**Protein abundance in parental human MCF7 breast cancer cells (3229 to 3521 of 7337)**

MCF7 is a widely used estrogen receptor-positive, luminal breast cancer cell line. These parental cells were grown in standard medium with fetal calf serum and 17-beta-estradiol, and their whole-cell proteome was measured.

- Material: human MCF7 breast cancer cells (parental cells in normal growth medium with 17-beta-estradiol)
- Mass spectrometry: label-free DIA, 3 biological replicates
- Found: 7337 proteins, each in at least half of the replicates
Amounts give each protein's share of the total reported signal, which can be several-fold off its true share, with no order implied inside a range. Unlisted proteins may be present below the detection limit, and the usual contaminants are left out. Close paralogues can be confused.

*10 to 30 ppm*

| gene | description |
| --- | --- |
| AAR2 | Protein AAR2 homolog |
| AARS2 | Alanine--tRNA ligase, mitochondrial |
| AARSD1 | Alanyl-tRNA editing protein Aarsd1 |
| ABCB7 | Iron-sulfur clusters transporter ABCB7, mitochondrial |
| ACBD5 | Acyl-CoA-binding domain-containing protein 5 |
| ACOT8 | Acyl-coenzyme A thioesterase 8 |
| ADAM10 | Disintegrin and metalloproteinase domain-containing protein 10 |
| AFG2A | ATPase family gene 2 protein homolog A |
| AGFG1 | Arf-GAP domain and FG repeat-containing protein 1 |
| AK4 | Adenylate kinase 4, mitochondrial |
| AKAP9 | A-kinase anchor protein 9 |
| ALG8 | Dolichyl pyrophosphate Glc1Man9GlcNAc2 alpha-1,3-glucosyltransferase |
| ANAPC2 | Anaphase-promoting complex subunit 2 |
| ANAPC5 | Anaphase-promoting complex subunit 5 |
| ANK2 | Ankyrin-2 |
| APPBP2 | Amyloid protein-binding protein 2 |
| ARAF | Serine/threonine-protein kinase A-Raf |
| ARID1A | AT-rich interactive domain-containing protein 1A |
| ARIH1 | E3 ubiquitin-protein ligase ARIH1 |
| ARMCX3 | Armadillo repeat-containing X-linked protein 3 |
| ARPP19 | cAMP-regulated phosphoprotein 19 |
| ASCC3 | Activating signal cointegrator 1 complex subunit 3 |
| ASL | Argininosuccinate lyase |
| ATE1 | Arginyl-tRNA--protein transferase 1 |
| ATXN2 | Ataxin-2 |
| AURKB | Aurora kinase B |
| B4GALT1 | Beta-1,4-galactosyltransferase 1 |
| BAG2 | BAG family molecular chaperone regulator 2 |
| BAG5 | BAG family molecular chaperone regulator 5 |
| BCKDHB | 2-oxoisovalerate dehydrogenase subunit beta, mitochondrial |
| BCL2L13 | Bcl-2-like protein 13 |
| BCS1L | Mitochondrial chaperone BCS1 |
| BUD23 | 18S rRNA (guanine-N(7))-methyltransferase |
| CA8 | Carbonic anhydrase-related protein |
| CACUL1 | CDK2-associated and cullin domain-containing protein 1 |
| CANT1 | Soluble calcium-activated nucleotidase 1 |
| CCDC59 | Thyroid transcription factor 1-associated protein 26 |
| CCNK | Cyclin-K |
| CD63 | CD63 antigen |
| CDC40 | Pre-mRNA-processing factor 17 |
| CDCA8 | Borealin |
| CELSR2 | Cadherin EGF LAG seven-pass G-type receptor 2 |
| CHAF1B | Chromatin assembly factor 1 subunit B |
| CHCHD2 | Coiled-coil-helix-coiled-coil-helix domain-containing protein 2 |
| CISD1 | CDGSH iron-sulfur domain-containing protein 1 |
| CLCC1 | Chloride channel CLIC-like protein 1 |
| CLIP1 | CAP-Gly domain-containing linker protein 1 |
| COA3 | Cytochrome c oxidase assembly factor 3 homolog, mitochondrial |
| COA7 | Cytochrome c oxidase assembly factor 7 |
| COASY | Bifunctional coenzyme A synthase |
| COMMD6 | COMM domain-containing protein 6 |
| COMMD8 | COMM domain-containing protein 8 |
| COMMD9 | COMM domain-containing protein 9 |
| CPSF4 | Cleavage and polyadenylation specificity factor subunit 4 |
| CRBN | Protein cereblon |
| CSTF2T | Cleavage stimulation factor subunit 2 tau variant |
| CTCF | Transcriptional repressor CTCF |
| CUSTOS | Protein CUSTOS |
| CUTC | Copper homeostasis protein cutC homolog |
| CUX1 | Homeobox protein cut-like 1 |
| CWC27 | Spliceosome-associated protein CWC27 homolog |
| DAGLB | Diacylglycerol lipase-beta |
| DAP | Death-associated protein 1 |
| DDB2 | DNA damage-binding protein 2 |
| DDX52 | Probable ATP-dependent RNA helicase DDX52 |
| DENND4C | DENN domain-containing protein 4C |
| DHRS7B | Dehydrogenase/reductase SDR family member 7B |
| DHX8 | ATP-dependent RNA helicase DHX8 |
| DLGAP5 | Disks large-associated protein 5 |
| DNAJC1 | DnaJ homolog subfamily C member 1 |
| DNAJC19 | Mitochondrial import inner membrane translocase subunit TIM14 |
| DPF2 | Zinc finger protein ubi-d4 |
| DUSP12 | Dual specificity protein phosphatase 12 |
| EAPP | E2F-associated phosphoprotein |
| EED | Polycomb protein EED |
| EEFSEC | Selenocysteine-specific elongation factor |
| EHMT2 | Histone-lysine N-methyltransferase EHMT2 |
| EIF3C | Eukaryotic translation initiation factor 3 subunit C |
| EIPR1 | EARP and GARP complex-interacting protein 1 |
| ELAPOR1 | Endosome/lysosome-associated apoptosis and autophagy regulator 1 |
| ELP2 | Elongator complex protein 2 |
| EMC6 | ER membrane protein complex subunit 6 |
| ENDOG | Endonuclease G, mitochondrial |
| EPN2 | Epsin-2 |
| EPS8L1 | Epidermal growth factor receptor kinase substrate 8-like protein 1 |
| EXOC1 | Exocyst complex component 1 |
| EXOC7 | Exocyst complex component 7 |
| EXOC8 | Exocyst complex component 8 |
| FAM120C | Constitutive coactivator of PPAR-gamma-like protein 2 |
| FAM83D | Protein FAM83D |
| FN3KRP | Ketosamine-3-kinase |
| FNBP4 | Formin-binding protein 4 |
| FSCN1 | Fascin |
| FXN | Frataxin, mitochondrial |
| GATAD2A | Transcriptional repressor p66-alpha |
| GCAT | 2-amino-3-ketobutyrate coenzyme A ligase, mitochondrial |
| GCC1 | GRIP and coiled-coil domain-containing protein 1 |
| GGA2 | ADP-ribosylation factor-binding protein GGA2 |
| GGPS1 | Geranylgeranyl pyrophosphate synthase |
| GNB4 | Guanine nucleotide-binding protein subunit beta-4 |
| GNG10 | Guanine nucleotide-binding protein G(I)/G(S)/G(O) subunit gamma-10 |
| GOSR1 | Golgi SNAP receptor complex member 1 |
| GREB1 | Protein GREB1 |
| GRIPAP1 | GRIP1-associated protein 1 |
| GSKIP | GSK3B-interacting protein |
| GTF2A2 | Transcription initiation factor IIA subunit 2 |
| GTF2E1 | General transcription factor IIE subunit 1 |
| GTF2E2 | Transcription initiation factor IIE subunit beta |
| HDAC1 | Histone deacetylase 1 |
| HDGFL3 | Hepatoma-derived growth factor-related protein 3 |
| HELZ | Probable helicase with zinc finger domain |
| HERC4 | Probable E3 ubiquitin-protein ligase HERC4 |
| HIP1R | Huntingtin-interacting protein 1-related protein |
| HMG20A | High mobility group protein 20A |
| HMG20B | SWI/SNF-related matrix-associated actin-dependent regulator of chromatin subfamily E member 1-related |
| HMGCR | 3-hydroxy-3-methylglutaryl-coenzyme A reductase |
| HRAS | GTPase HRas |
| HS1BP3 | HCLS1-binding protein 3 |
| IGSF3 | Immunoglobulin superfamily member 3 |
| INTS1 | Integrator complex subunit 1 |
| INTS10 | Integrator complex subunit 10 |
| INTS4 | Integrator complex subunit 4 |
| INTS5 | Integrator complex subunit 5 |
| IPO8 | Importin-8 |
| IREB2 | Iron-responsive element-binding protein 2 |
| ITGA3 | Integrin alpha-3 |
| KIF23 | Kinesin-like protein KIF23 |
| KIFC1 | Kinesin-like protein KIFC1 |
| KRI1 | Protein KRI1 homolog |
| KTI12 | Protein KTI12 homolog |
| LDLR | Low-density lipoprotein receptor |
| LIPA | Lysosomal acid lipase/cholesteryl ester hydrolase |
| LMAN2L | VIP36-like protein |
| LRSAM1 | E3 ubiquitin-protein ligase LRSAM1 |
| LSR | Lipolysis-stimulated lipoprotein receptor |
| LTV1 | Protein LTV1 homolog |
| LYSMD2 | LysM and putative peptidoglycan-binding domain-containing protein 2 |
| MAP2K1 | Dual specificity mitogen-activated protein kinase kinase 1 |
| MAP2K3 | Dual specificity mitogen-activated protein kinase kinase 3 |
| MAP7D1 | MAP7 domain-containing protein 1 |
| MAPKAPK2 | MAP kinase-activated protein kinase 2 |
| MARCHF5 | E3 ubiquitin-protein ligase MARCHF5 |
| MARK3 | MAP/microtubule affinity-regulating kinase 3 |
| MBD2 | Methyl-CpG-binding domain protein 2 |
| MCAT | Malonyl-CoA-acyl carrier protein transacylase, mitochondrial |
| MCFD2 | Multiple coagulation factor deficiency protein 2 |
| MED1 | Mediator of RNA polymerase II transcription subunit 1 |
| MED12 | Mediator of RNA polymerase II transcription subunit 12 |
| METTL3 | N(6)-adenosine-methyltransferase catalytic subunit METTL3 |
| MFN2 | Mitofusin-2 |
| MGST3 | Glutathione S-transferase 3, mitochondrial |
| MICU1 | Calcium uptake protein 1, mitochondrial |
| MIDEAS | Mitotic deacetylase-associated SANT domain protein |
| MIEN1 | Migration and invasion enhancer 1 |
| MLYCD | Malonyl-CoA decarboxylase, mitochondrial |
| MOB4 | MOB-like protein phocein |
| MORF4L1 | Mortality factor 4-like protein 1 |
| MPHOSPH6 | M-phase phosphoprotein 6 |
| MPRIP | Myosin phosphatase Rho-interacting protein |
| MRPL32 | Large ribosomal subunit protein bL32m |
| MRPL33 | Large ribosomal subunit protein bL33m |
| MRPL51 | Large ribosomal subunit protein mL51 |
| MRPS18C | Small ribosomal subunit protein bS18m |
| MTA3 | Metastasis-associated protein MTA3 |
| MTHFS | 5-formyltetrahydrofolate cyclo-ligase |
| MUC1 | Mucin-1 |
| MYD88 | Myeloid differentiation primary response protein MyD88 |
| MYO18A | Unconventional myosin-XVIIIa |
| MYO5C | Unconventional myosin-Vc |
| NCOA3 | Nuclear receptor coactivator 3 |
| NDUFA3 | NADH dehydrogenase [ubiquinone] 1 alpha subcomplex subunit 3 |
| NDUFAF3 | NADH dehydrogenase [ubiquinone] 1 alpha subcomplex assembly factor 3 |
| NEU1 | Sialidase-1 |
| NISCH | Nischarin |
| NLE1 | Notchless protein homolog 1 |
| NSMAF | Protein FAN |
| NT5C2 | Cytosolic purine 5'-nucleotidase |
| NTAN1 | Protein N-terminal asparagine amidohydrolase |
| NTHL1 | Endonuclease III-like protein 1 |
| NUMBL | Numb-like protein |
| OCLN | Occludin |
| ODR4 | Protein odr-4 homolog |
| OPA3 | Optic atrophy 3 protein |
| ORC2 | Origin recognition complex subunit 2 |
| PACSIN3 | Protein kinase C and casein kinase substrate in neurons protein 3 |
| PARD3 | Partitioning defective 3 homolog |
| PCYOX1L | Prenylcysteine oxidase 1-like |
| PDF | Peptide deformylase, mitochondrial |
| PDK3 | [Pyruvate dehydrogenase (acetyl-transferring)] kinase isozyme 3, mitochondrial |
| PEX19 | Peroxisomal biogenesis factor 19 |
| PI4K2A | Phosphatidylinositol 4-kinase type 2-alpha |
| PI4KB | Phosphatidylinositol 4-kinase beta |
| PKIB | cAMP-dependent protein kinase inhibitor beta |
| PKN1 | Serine/threonine-protein kinase N1 |
| PLSCR1 | Phospholipid scramblase 1 |
| POLG2 | DNA polymerase subunit gamma-2 |
| POLR1A | DNA-directed RNA polymerase I subunit RPA1 |
| POLR3A | DNA-directed RNA polymerase III subunit RPC1 |
| POMP | Proteasome maturation protein |
| POP7 | Ribonuclease P protein subunit p20 |
| PPHLN1 | Periphilin-1 |
| PPIL2 | RING-type E3 ubiquitin-protein ligase PPIL2 |
| PPIL4 | Peptidyl-prolyl cis-trans isomerase-like 4 |
| PPM1F | Protein phosphatase 1F |
| PPP2R1B | Serine/threonine-protein phosphatase 2A 65 kDa regulatory subunit A beta isoform |
| PRCP | Lysosomal Pro-X carboxypeptidase |
| PRKCD | Protein kinase C delta type |
| PRRC2B | Protein PRRC2B |
| PTGR3 | Prostaglandin reductase 3 |
| PVR | Poliovirus receptor |
| RAB12 | Ras-related protein Rab-12 |
| RAB35 | Ras-related protein Rab-35 |
| RABAC1 | Prenylated Rab acceptor protein 1 |
| RAC3 | Ras-related C3 botulinum toxin substrate 3 |
| RAD23A | UV excision repair protein RAD23 homolog A |
| RAD51C | DNA repair protein RAD51 homolog 3 |
| RAI1 | Retinoic acid-induced protein 1 |
| RBM33 | RNA-binding protein 33 |
| RBM5 | RNA-binding protein 5 |
| RFC1 | Replication factor C subunit 1 |
| RING1 | E3 ubiquitin-protein ligase RING1 |
| RNF14 | E3 ubiquitin-protein ligase RNF14 |
| ROGDI | Protein rogdi homolog |
| RPF1 | Ribosome production factor 1 |
| RPP14 | Ribonuclease P protein subunit p14 |
| RPP25 | Ribonuclease P protein subunit p25 |
| RPS27L | Ribosomal protein eS27-like |
| RRP8 | Ribosomal RNA-processing protein 8 |
| RSF1 | Remodeling and spacing factor 1 |
| RWDD1 | RWD domain-containing protein 1 |
| RWDD4 | RWD domain-containing protein 4 |
| SCAMP4 | Secretory carrier-associated membrane protein 4 |
| SDF4 | 45 kDa calcium-binding protein |
| SDHC | Succinate dehydrogenase cytochrome b560 subunit, mitochondrial |
| SDSL | Serine dehydratase-like |
| SETDB1 | Histone-lysine N-methyltransferase SETDB1 |
| SH3GLB1 | Endophilin-B1 |
| SLC25A29 | Mitochondrial basic amino acids transporter |
| SLC33A1 | Acetyl-coenzyme A transporter 1 |
| SLC4A7 | Sodium bicarbonate cotransporter 3 |
| SMAD4 | Mothers against decapentaplegic homolog 4 |
| SMARCD2 | SWI/SNF-related matrix-associated actin-dependent regulator of chromatin subfamily D member 2 |
| SSU72 | RNA polymerase II subunit A C-terminal domain phosphatase SSU72 |
| STARD7 | StAR-related lipid transfer protein 7, mitochondrial |
| STIM2 | Stromal interaction molecule 2 |
| STK10 | Serine/threonine-protein kinase 10 |
| STK3 | Serine/threonine-protein kinase 3 |
| STRIP1 | Striatin-interacting protein 1 |
| STRN | Striatin |
| SURF2 | Surfeit locus protein 2 |
| SYT12 | Synaptotagmin-12 |
| TAF7 | Transcription initiation factor TFIID subunit 7 |
| TBC1D24 | TBC1 domain family member 24 |
| TEX10 | Testis-expressed protein 10 |
| TFIP11 | Tuftelin-interacting protein 11 |
| TJP3 | Tight junction protein ZO-3 |
| TMED8 | Protein TMED8 |
| TMEM70 | Transmembrane protein 70, mitochondrial |
| TOR3A | Torsin-3A |
| TOX4 | TOX high mobility group box family member 4 |
| TRAF2 | TNF receptor-associated factor 2 |
| TRAPPC6A | Trafficking protein particle complex subunit 6A |
| TRIP11 | Thyroid receptor-interacting protein 11 |
| TRMT2A | tRNA (uracil-5-)-methyltransferase homolog A |
| TSSC4 | U5 small nuclear ribonucleoprotein TSSC4 |
| TTC19 | Tetratricopeptide repeat protein 19, mitochondrial |
| TTC27 | Tetratricopeptide repeat protein 27 |
| TTC9C | Tetratricopeptide repeat protein 9C |
| TXNIP | Thioredoxin-interacting protein |
| UBA3 | NEDD8-activating enzyme E1 catalytic subunit |
| UBE2H | Ubiquitin-conjugating enzyme E2 H |
| UBE4B | Ubiquitin conjugation factor E4 B |
| UEVLD | Ubiquitin-conjugating enzyme E2 variant 3 |
| UFSP2 | Ufm1-specific protease 2 |
| UNG | Uracil-DNA glycosylase |
| UQCC3 | Ubiquinol-cytochrome-c reductase complex assembly factor 3 |
| UQCC6 | Ubiquinol-cytochrome c reductase complex assembly factor 6 |
| VAMP7 | Vesicle-associated membrane protein 7 |
| VMA12 | Vacuolar ATPase assembly protein VMA12 |
| VPS11 | Vacuolar protein sorting-associated protein 11 homolog |
| VPS16 | Vacuolar protein sorting-associated protein 16 homolog |
| VPS33A | Vacuolar protein sorting-associated protein 33A |
| VPS39 | Vam6/Vps39-like protein |
| VPS4A | Vacuolar protein sorting-associated protein 4A |
| VPS51 | Vacuolar protein sorting-associated protein 51 homolog |
| WDR44 | WD repeat-containing protein 44 |
| WDR46 | WD repeat-containing protein 46 |
| WDR70 | WD repeat-containing protein 70 |
| WIPF2 | WAS/WASL-interacting protein family member 2 |
| WIPI2 | WD repeat domain phosphoinositide-interacting protein 2 |
| ZCCHC8 | Zinc finger CCHC domain-containing protein 8 |
| ZNF280C | Zinc finger protein 280C |
| ZNF512B | Zinc finger protein 512B |